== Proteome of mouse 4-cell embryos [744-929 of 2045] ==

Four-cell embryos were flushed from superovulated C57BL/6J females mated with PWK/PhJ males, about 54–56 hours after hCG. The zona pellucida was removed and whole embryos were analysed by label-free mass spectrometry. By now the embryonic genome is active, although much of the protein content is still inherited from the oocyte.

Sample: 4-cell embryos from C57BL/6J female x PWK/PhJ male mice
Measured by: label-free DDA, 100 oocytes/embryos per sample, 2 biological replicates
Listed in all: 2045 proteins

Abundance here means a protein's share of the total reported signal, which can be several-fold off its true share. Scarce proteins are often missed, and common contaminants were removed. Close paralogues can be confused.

Symbol,Protein name,Share (ppm),Found in
Hmox2,Heme oxygenase 2,84,2/2
Map2k4,Dual specificity mitogen-activated protein kinase kinase 4,83,2/2
Adpgk,ADP-dependent glucokinase,83,2/2
Ptbp2,Polypyrimidine tract-binding protein 2,83,2/2
Lars1,"Leucine--tRNA ligase, cytoplasmic",82,2/2
Pik3r4,Phosphoinositide 3-kinase regulatory subunit 4,82,2/2
Dync1li1,Cytoplasmic dynein 1 light intermediate chain 1,82,2/2
Psmc4,26S proteasome regulatory subunit 6B,82,2/2
Hnrnpu,Heterogeneous nuclear ribonucleoprotein U,82,2/2
Pik3cd,"Phosphatidylinositol 4,5-bisphosphate 3-kinase catalytic subunit delta isoform",82,2/2
Rps9,Small ribosomal subunit protein uS4,82,2/2
Hnrnpc,Heterogeneous nuclear ribonucleoproteins C1/C2,82,2/2
Cars1,"Cysteine--tRNA ligase, cytoplasmic",82,2/2
Rps18,Small ribosomal subunit protein uS13,81,2/2
Rpl14,Large ribosomal subunit protein eL14,81,2/2
Lamtor2,Ragulator complex protein LAMTOR2,80,2/2
Ddx5,Probable ATP-dependent RNA helicase DDX5,80,2/2
Psmb6,Proteasome subunit beta type-6,80,2/2
Ubxn4,UBX domain-containing protein 4,80,2/2
Pgam5,"Serine/threonine-protein phosphatase PGAM5, mitochondrial",79,2/2
Hspa1l,Heat shock 70 kDa protein 1-like,79,1/2
Rpl23a,Large ribosomal subunit protein uL23,79,2/2
Rps25,Small ribosomal subunit protein eS25,79,2/2
Atp5mg,"ATP synthase F(0) complex subunit g, mitochondrial",79,2/2
Iah1,Isoamyl acetate-hydrolyzing esterase 1 homolog,79,2/2
Dcaf8,DDB1- and CUL4-associated factor 8,79,2/2
Serbp1,SERPINE1 mRNA-binding protein 1,79,2/2
Gpx1,Glutathione peroxidase 1,79,2/2
Spr,Sepiapterin reductase,79,2/2
Atl2,Atlastin-2,79,2/2
Spry4,Protein sprouty homolog 4,79,2/2
Psma4,Proteasome subunit alpha type-4,78,2/2
Cbr1,Carbonyl reductase [NADPH] 1,78,2/2
Sec13,Protein SEC13 homolog,78,2/2
Etf1,Eukaryotic peptide chain release factor subunit 1,78,2/2
Lsm6,U6 snRNA-associated Sm-like protein LSm6,78,2/2
Trap1,"Heat shock protein 75 kDa, mitochondrial",78,2/2
Pgp,Glycerol-3-phosphate phosphatase,78,2/2
Micu1,"Calcium uptake protein 1, mitochondrial",77,2/2
Psmb3,Proteasome subunit beta type-3,77,2/2
Eif3j1/Eif3j2,Eukaryotic translation initiation factor 3 subunit J-A,77,1/2
Nfs1,Cysteine desulfurase,77,2/2
Uqcr10,Cytochrome b-c1 complex subunit 9,77,2/2
Pgd,"6-phosphogluconate dehydrogenase, decarboxylating",76,2/2
Ddx4,ATP-dependent RNA helicase DDX4,76,1/2
Akr1b8,Aldose reductase-related protein 2,76,2/2
Ppox,Protoporphyrinogen oxidase,76,2/2
Rpl11,Large ribosomal subunit protein uL5,76,2/2
Ppme1,Protein phosphatase methylesterase 1,75,2/2
Lancl2,LanC-like protein 2,75,2/2
Zp2,Zona pellucida sperm-binding protein 2,75,1/2
Bola2,BolA-like protein 2,75,2/2
Psme3,Proteasome activator complex subunit 3,75,2/2
Eif3a,Eukaryotic translation initiation factor 3 subunit A,74,2/2
Czib,CXXC motif containing zinc binding protein,74,2/2
Snx12,Sorting nexin-12,74,2/2
Vapb,Vesicle-associated membrane protein-associated protein B,74,2/2
Sdhb,"Succinate dehydrogenase [ubiquinone] iron-sulfur subunit, mitochondrial",74,2/2
Map2k1,Dual specificity mitogen-activated protein kinase kinase 1,74,2/2
Q91V76,Ester hydrolase C11orf54 homolog,74,2/2
Ngly1,Peptide-N(4)-(N-acetyl-beta-glucosaminyl)asparagine amidase,74,2/2
Rps10,Small ribosomal subunit protein eS10,74,2/2
Atp6v1h,V-type proton ATPase subunit H,73,2/2
Esyt1,Extended synaptotagmin-1,73,2/2
Sumo3,Small ubiquitin-related modifier 3,73,1/2
Cycs,"Cytochrome c, somatic",73,2/2
Myf6,Myogenic factor 6,73,1/2
Txndc17,Thioredoxin domain-containing protein 17,73,2/2
Dnaaf5,Dynein axonemal assembly factor 5,73,2/2
Esd,S-formylglutathione hydrolase,72,2/2
Crym,Ketimine reductase mu-crystallin,72,2/2
Crip2,Cysteine-rich protein 2,72,2/2
Tm9sf4,Transmembrane 9 superfamily member 4,72,2/2
Lamtor5,Ragulator complex protein LAMTOR5,71,2/2
Chordc1,Cysteine and histidine-rich domain-containing protein 1,71,2/2
Kars1,Lysine--tRNA ligase,71,2/2
Blmh,Bleomycin hydrolase,70,2/2
Tigar,"Fructose-2,6-bisphosphatase TIGAR",70,2/2
Ndufs3,"NADH dehydrogenase [ubiquinone] iron-sulfur protein 3, mitochondrial",70,2/2
Abcf3,ATP-binding cassette sub-family F member 3,70,2/2
Ube2v2,Ubiquitin-conjugating enzyme E2 variant 2,69,1/2
Metap2,Methionine aminopeptidase 2,69,2/2
Dclk2,Serine/threonine-protein kinase DCLK2,69,2/2
RTRAF,"RNA transcription, translation and transport factor protein",69,2/2
Ttc9c,Tetratricopeptide repeat protein 9C,68,2/2
Hnrnph1,Heterogeneous nuclear ribonucleoprotein H,68,2/2
Fis1,Mitochondrial fission 1 protein,68,2/2
Psmd13,26S proteasome non-ATPase regulatory subunit 13,68,2/2
Flna,Filamin-A,68,2/2
Supv3l1,"ATP-dependent RNA helicase SUPV3L1, mitochondrial",68,2/2
Ap1m2,AP-1 complex subunit mu-2,68,2/2
Eif3b,Eukaryotic translation initiation factor 3 subunit B,68,2/2
Ssrp1,FACT complex subunit SSRP1,68,2/2
Slc34a2,Sodium-dependent phosphate transport protein 2B,68,2/2
Pcmt1,Protein-L-isoaspartate(D-aspartate) O-methyltransferase,67,2/2
Cd9,CD9 antigen,67,2/2
Rps13,Small ribosomal subunit protein uS15,67,2/2
Pi4k2a,Phosphatidylinositol 4-kinase type 2-alpha,67,2/2
Por,NADPH--cytochrome P450 reductase,67,2/2
Armc10,Armadillo repeat-containing protein 10,66,2/2
Top1,DNA topoisomerase 1,66,2/2
Ldhd,"Probable D-lactate dehydrogenase, mitochondrial",66,2/2
Dctn1,Dynactin subunit 1,66,2/2
Gng12,Guanine nucleotide-binding protein G(I)/G(S)/G(O) subunit gamma-12,66,2/2
Ethe1,"Persulfide dioxygenase ETHE1, mitochondrial",66,2/2
Rab22a,Ras-related protein Rab-22A,65,2/2
Gorasp2,Golgi reassembly-stacking protein 2,65,2/2
Arpc4,Actin-related protein 2/3 complex subunit 4,65,2/2
Bin2,Bridging integrator 2,65,2/2
Echdc3,"Enoyl-CoA hydratase domain-containing protein 3, mitochondrial",65,2/2
Abcd3,ATP-binding cassette sub-family D member 3,65,2/2
Vcl,Vinculin,64,2/2
Psmd4,26S proteasome non-ATPase regulatory subunit 4,64,2/2
Rpl23,Large ribosomal subunit protein uL14,64,2/2
Rab18,Ras-related protein Rab-18,64,2/2
Znrd2,Protein ZNRD2,64,2/2
Paics,Bifunctional phosphoribosylaminoimidazole carboxylase/phosphoribosylaminoimidazole succinocarboxamide synthetase,64,2/2
Taldo1,Transaldolase,64,2/2
Gdi1,Rab GDP dissociation inhibitor alpha,64,2/2
Lactb,"Serine beta-lactamase-like protein LACTB, mitochondrial",64,2/2
Eif4g2,Eukaryotic translation initiation factor 4 gamma 2,63,2/2
Srsf1,Serine/arginine-rich splicing factor 1,63,2/2
Dctpp1,dCTP pyrophosphatase 1,63,2/2
Sh3kbp1,SH3 domain-containing kinase-binding protein 1,62,2/2
Ube2o,(E3-independent) E2 ubiquitin-conjugating enzyme UBE2O,62,2/2
Lman1,Protein ERGIC-53,62,2/2
Ptrhd1,Putative peptidyl-tRNA hydrolase PTRHD1,62,2/2
Mcm6,DNA replication licensing factor MCM6,62,2/2
Pitpna,Phosphatidylinositol transfer protein alpha isoform,62,2/2
G3bp2,Ras GTPase-activating protein-binding protein 2,62,2/2
Hmgcs1,"Hydroxymethylglutaryl-CoA synthase, cytoplasmic",61,2/2
Dppa3,Developmental pluripotency-associated protein 3,61,2/2
Golga5,Golgin subfamily A member 5,61,2/2
Tfrc,Transferrin receptor protein 1,61,2/2
Gspt1,Eukaryotic peptide chain release factor GTP-binding subunit ERF3A,61,2/2
Sucla2,"Succinate--CoA ligase [ADP-forming] subunit beta, mitochondrial",61,2/2
Pgrmc2,Membrane-associated progesterone receptor component 2,61,2/2
Ppm1b,Protein phosphatase 1B,61,2/2
Psmd7,26S proteasome non-ATPase regulatory subunit 7,60,2/2
Tardbp,TAR DNA-binding protein 43,60,2/2
Samm50,Sorting and assembly machinery component 50 homolog,60,2/2
Mat2a,S-adenosylmethionine synthase isoform type-2,60,2/2
Eif3i,Eukaryotic translation initiation factor 3 subunit I,60,2/2
Coasy,Bifunctional coenzyme A synthase,60,2/2
Iars2,"Isoleucine--tRNA ligase, mitochondrial",60,2/2
Hnrnpd,Heterogeneous nuclear ribonucleoprotein D0,59,2/2
Vma22,Vacuolar ATPase assembly protein VMA22,59,2/2
Rps23,Small ribosomal subunit protein uS12,59,2/2
Pccb,"Propionyl-CoA carboxylase beta chain, mitochondrial",59,2/2
Ciao2b,Cytosolic iron-sulfur assembly component 2B,59,2/2
Nub1,NEDD8 ultimate buster 1,59,2/2
Manf,Mesencephalic astrocyte-derived neurotrophic factor,59,2/2
Pisd,"Phosphatidylserine decarboxylase proenzyme, mitochondrial",58,2/2
Pdpk1,3-phosphoinositide-dependent protein kinase 1,58,2/2
Fpgs,"Folylpolyglutamate synthase, mitochondrial",58,2/2
Prkcsh,Glucosidase 2 subunit beta,58,2/2
Lypla2,Acyl-protein thioesterase 2,58,2/2
Eif5b,Eukaryotic translation initiation factor 5B,57,2/2
Nploc4,Nuclear protein localization protein 4 homolog,57,2/2
Fam162a,Protein FAM162A,57,2/2
Rdh11,Retinol dehydrogenase 11,57,2/2
Vps29,Vacuolar protein sorting-associated protein 29,57,2/2
Atp6ap1,V-type proton ATPase subunit S1,57,2/2
Nucb1,Nucleobindin-1,57,2/2
Hectd1,E3 ubiquitin-protein ligase HECTD1,56,2/2
Golm1,Golgi membrane protein 1,56,2/2
Pdxk,Pyridoxal kinase,56,2/2
Sgta,Small glutamine-rich tetratricopeptide repeat-containing protein alpha,56,2/2
Pfn2,Profilin-2,56,2/2
Psmd12,26S proteasome non-ATPase regulatory subunit 12,56,2/2
Me1,NADP-dependent malic enzyme,55,2/2
Pcbd1,Pterin-4-alpha-carbinolamine dehydratase,55,2/2
Nit2,Omega-amidase NIT2,55,2/2
Pdlim1,PDZ and LIM domain protein 1,54,2/2
Hscb,Iron-sulfur cluster co-chaperone protein HscB,54,2/2
Fbp2,"Fructose-1,6-bisphosphatase isozyme 2",54,2/2
Ndufa10,"NADH dehydrogenase [ubiquinone] 1 alpha subcomplex subunit 10, mitochondrial",54,2/2
Naxd,ATP-dependent (S)-NAD(P)H-hydrate dehydratase,54,2/2
Sbds,Ribosome maturation protein SBDS,54,2/2
Stub1,E3 ubiquitin-protein ligase CHIP,54,2/2
Bag6,Large proline-rich protein BAG6,54,2/2
Cyc1,"Cytochrome c1, heme protein, mitochondrial",54,2/2
Ostf1,Osteoclast-stimulating factor 1,54,2/2
Fbxo7,F-box only protein 7,53,2/2
Aldh3a2,Aldehyde dehydrogenase family 3 member A2,53,2/2
Ctnna1,Catenin alpha-1,53,2/2